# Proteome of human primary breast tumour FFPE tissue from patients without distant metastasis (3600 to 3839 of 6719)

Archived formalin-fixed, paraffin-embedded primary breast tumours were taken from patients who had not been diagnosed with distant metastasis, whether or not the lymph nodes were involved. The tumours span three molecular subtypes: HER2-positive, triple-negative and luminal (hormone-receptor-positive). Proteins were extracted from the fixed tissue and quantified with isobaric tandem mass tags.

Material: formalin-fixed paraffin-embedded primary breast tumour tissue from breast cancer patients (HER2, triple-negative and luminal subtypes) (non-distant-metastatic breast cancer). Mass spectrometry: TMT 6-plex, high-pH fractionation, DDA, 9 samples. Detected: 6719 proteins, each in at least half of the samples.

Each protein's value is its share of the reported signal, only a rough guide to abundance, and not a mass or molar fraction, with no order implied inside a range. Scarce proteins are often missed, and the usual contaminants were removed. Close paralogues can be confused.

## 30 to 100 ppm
AAK1
ABI3
ACAP1
ACTBL2
ALDH1A2
ALOX5AP
ANTXR1
APP
ARHGAP35
ASRGL1
ATG16L1
ATG3
ATG5
ATOX1
ATRN
BAG5
BCL10
BECN1
BOD1L1
BORCS5
BORCS6
BRD4
C2CD5
CACNA2D1
CASP3
CASP8
CAVIN2
CCDC90B
CDC42BPG
CDIPT
CDK4
CDK5
CDK6
CHLSN
CHMP7
CHPF2
CLASP2
CNPY4
CNRIP1
COMMD10
COMMD7
COQ8A
CPOX
CSNK1G1
CTBS
CTIF
CTSC
CYP51A1
DDX20
DDX54
DHCR24
DLG3
DNAJC17
DNAJC2
DNM1
DSC2
DYRK1A
EMILIN2
ENG
EPB41
EPCAM
ERGIC3
EXOSC10
F8A1
FAM107B
FAM136A
FAM20B
FOXK2
FOXO3
GABPA
GALNT6
GGA2
GIT2
GNG5
GNL3
GOLGA4
GPC1
GPC4
GTF2F1
GTPBP10
HMGN3
HOOK2
HSF1
HSPA13
IFT27
IGSF8
IMP3
IMPACT
K7N7A8 Ubiquitin carboxyl-terminal hydrolase MINDY
KIAA1143
KPNA1
L3HYPDH
LANCL2
LIPA
LMF2
LSM12
LXN
MAD2L1
MAP1LC3B2
MBNL1
MBOAT2
METAP1
MFAP5
MFGE8
MIX23
MRPL10
MRPL17
MRPL58
MTCL2
MTPAP
MVK
MXRA7
MYH11
NARS2
NAV1
NCF2
NCK1
NDE1
NDRG3
NDUFA11
NDUFA3
NDUFAF7
NDUFB3
NDUFS5
NECTIN4
NLE1
NMD3
NMT2
NOC2L
NOP9
NOS1AP
NRM
NRP2
NUBP1
NUBP2
NUDT19
NUFIP2
NUP37
NUP43
P3H4
PAK1
PALD1
PDIA2
PDPK1
PEX16
PEX5
PFDN4
PHF5A
PHYHD1
PIGK
PLA2G15
PLXNC1
PNMT
PPIG
PPP1R21
PPP1R9B
PPP4C
PRODH
PRORP
PSME3IP1
PSPH
PTPRJ
PTX3
PWP1
PWP2
PXMP2
RAB29
RAB6C
RABGAP1L
RALBP1
RALGAPA1
RASA1
RBCK1
RBFOX2
RBM27
REEP3
RFX5
RIDA
RNMT
ROCK1
RPIA
RPP30
RRAGA
RRP1B
SARG
SCARF2
SELENOM
SEPSECS
SGSM3
SH3YL1
SLC12A4
SLC30A9
SLC35A4
SLC67A1
SMAP1
SMTN
SNX4
SORL1
SRGAP2
STAM2
SYNE3
SZRD1
TCAF2
TGFBRAP1
THBS4
THTPA
TIMM9
TINAGL1
TLE3
TMBIM6
TMEM132A
TMEM230
TMLHE
TMTC3
TNFAIP8
TOM1L1
TRAPPC1
TRAPPC12
TRAPPC13
TRIM47
TRMT1
TRMT112
TRUB1
TSSC1
TTC39A
UBE2D1
UBR1
UBTF
USP8
VARS2
VAV2
VCPIP1
VPS39
WBP2
WDFY1
WIPI2
ZC3HAV1L
ZNF185
ZNF622
ZNRF2